# Enzalutamide versus vehicle in 16D human prostate cancer xenografts in NSG mice: polar metabolites (HILIC positive mode)

Human 16D prostate cancer cells were grown as subcutaneous tumours in NSG mice. The mice received the androgen receptor antagonist enzalutamide (10 mg/kg/day by oral gavage, two days on and one day off) or vehicle for 10 days. Tumour extracts were analysed by hydrophilic-interaction LC-MS in positive ion mode. Blocking the androgen receptor is expected to dampen glycolysis and shift these tumours towards mitochondrial oxidative metabolism.

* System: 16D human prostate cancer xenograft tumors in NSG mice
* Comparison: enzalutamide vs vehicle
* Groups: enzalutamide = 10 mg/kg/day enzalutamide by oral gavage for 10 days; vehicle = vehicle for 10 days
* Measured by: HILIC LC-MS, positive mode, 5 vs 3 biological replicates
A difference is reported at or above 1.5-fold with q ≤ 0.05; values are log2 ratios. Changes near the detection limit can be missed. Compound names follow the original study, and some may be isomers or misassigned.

Of 42 compounds tested, 4 were higher and none lower in “enzalutamide” than in “vehicle”.

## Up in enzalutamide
Glycerophosphocholine: +1.6, 5/5 agree; Methionine sulfoxide: +1.3, 5/5 agree; Choline: +1.3, 5/5 agree; CAR 3:0: +1.0, 5/5 agree.

Glycerophosphocholine and choline, both products of phosphatidylcholine breakdown, rise under enzalutamide, together with propionylcarnitine. Methionine sulfoxide can also form by oxidation during sample handling, so its increase should be read with care. The tumours include mouse stroma, and these metabolites cannot be attributed to the cancer cells alone.